== Ttc14 Tetratricopeptide repeat protein 14, Mus musculus ==

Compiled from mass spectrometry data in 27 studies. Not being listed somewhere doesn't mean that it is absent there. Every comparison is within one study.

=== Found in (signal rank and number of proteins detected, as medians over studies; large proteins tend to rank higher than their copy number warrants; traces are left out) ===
activated CD4+ T cells [rank 2700 of 4600 (2 studies, 2500 to 2900)]
T cells [rank 3200 of 6100 (1 study)]
cortical GFP-negative cells [rank 3100 of 4700 (1 study)]
CD4+ T cells [rank 4000 of 7100 (1 study)]
B cells [rank 4300 of 7500 (1 study)]
lymph node T cells [rank 4700 of 7000 (1 study)]
brain [rank 4700 of 6900 (2 studies, 2900 to 6500)]
CD8+ T cells [rank 4900 of 7100 (3 studies, 2800 to 5300)]
embryonic stem cells [rank 5100 of 7500 (2 studies, 4600 to 5700)]
hepatoma cells [rank 5600 of 8600 (1 study)]

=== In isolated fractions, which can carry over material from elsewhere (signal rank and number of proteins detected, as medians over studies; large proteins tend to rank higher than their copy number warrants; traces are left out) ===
forebrain excitatory neurons, nucleus [rank 610 of 2100 (1 study)]
embryonic stem cells, chromatin [rank 1900 of 7900 (1 study)]

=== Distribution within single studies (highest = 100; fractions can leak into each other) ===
fractions of neural stem cells: nucleus 100, whole 66, cytosol 41

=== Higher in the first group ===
2i + LIF medium vs serum + LIF medium, in chromatin purified by SPACE from 46C mouse embryonic stem cells: 1.5× (n=2)

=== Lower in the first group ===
LPS and IL-4 (24 h) vs naive, in CD19+ B cells sorted from lymph nodes of adult C57BL/6 mice: 1.9× (n=3)
anti-CD40 (40 h) vs naive, in B cells purified from lymph nodes of adult C57BL/6 mice: 2.2× (n=3)
anti-CD40 + IL-4 (40 h) vs naive, in B cells purified from lymph nodes of adult C57BL/6 mice: 3.1× (n=3)
anti-IgM (40 h) vs naive, in B cells purified from lymph nodes of adult C57BL/6 mice: 2.4× (n=3)
anti-IgM + anti-CD40 (40 h) vs naive, in B cells purified from lymph nodes of adult C57BL/6 mice: 2.2× (n=3); this study has 2 more such comparisons
Compound 27 Elovl1 inhibitor (7 days) vs vehicle, in membrane fraction of bone marrow cells from INR leukemic mice co-cultured with bone marrow endothelial cells: 1.7× (n=3)
IL-4 vs untreated, in cultured primary mouse mast cells: 2.3× (n=4)
IgE and IL-4 vs untreated, in cultured primary mouse mast cells: 2.9× (n=4)
IgE and IL-33 vs untreated, in cultured primary mouse mast cells: 1.6× (n=4)
IL-4 and IL-33 vs untreated, in cultured primary mouse mast cells: 2.6× (n=4)
IgE, IL-4 and IL-33 vs untreated, in cultured primary mouse mast cells: 2.9× (n=4)

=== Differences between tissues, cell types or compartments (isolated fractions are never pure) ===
nucleus vs whole cell input, in mouse neural stem cells: 1.5× higher (n=4)
nucleus vs cytosol, in mouse neural stem cells: 2.4× higher (n=4)

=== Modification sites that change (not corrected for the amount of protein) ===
S622 phosphorylation (Q9CSP9): insulin stimulation vs no insulin, both untreated, in 3T3-L1 adipocytes differentiated in culture from fibroblasts: 3.2× higher (n=4)
S622 phosphorylation (Q9CSP9): Ybx1 shRNA knockdown vs non-targeting shRNA, in mouse Ba/F3 pro-B cells expressing JAK2 V617F: 3× lower (n=4)
S622 phosphorylation (Q9CSP9): 1-NM-PP1 vs DMSO pretreatment, both with 4OHT induction, in Erk1-knockout, Erk2-null mouse embryonic stem cells expressing analogue-sensitive Erk2 Q103A and inducible cRAF-ErT2: 2× lower (n=3)
S622 phosphorylation (Q9CSP9): day 3 vs day 1 after plating, Erk1 R84H, in mouse NIH3T3 cell clones stably expressing human Erk1: 3× lower (n=3)
S622 phosphorylation (Q9CSP9): BVD-523 vs no inhibitor, Erk1 R84S, day 3, in mouse NIH3T3 cell clones stably expressing human Erk1: 2.6× lower (n=3)
S666 phosphorylation (Q9CSP9): Fgfr2 lacking exon 18 overexpression vs GFP, in mouse NMuMG mammary epithelial cells stably expressing the indicated construct: quantified only in GFP control (n=4)
S666 phosphorylation (Q9CSP9): Fgfr2 lacking exon 18 vs full-length Fgfr2, in mouse NMuMG mammary epithelial cells stably expressing the indicated construct: quantified only in Fgfr2-FL (n=4)
S714 phosphorylation (Q9CSP9): EPO vs untreated, wild-type JAK2, in mouse Ba/F3 pro-B cells expressing JAK2: 2.4× higher (n=4)
T665 phosphorylation (Q9CSP9): Fgfr2 lacking exon 18 overexpression vs GFP, in mouse NMuMG mammary epithelial cells stably expressing the indicated construct: quantified only in Fgfr2-dE18 (n=4)
T665 phosphorylation (Q9CSP9): Fgfr2 lacking exon 18 vs full-length Fgfr2, in mouse NMuMG mammary epithelial cells stably expressing the indicated construct: quantified only in Fgfr2-dE18 (n=4)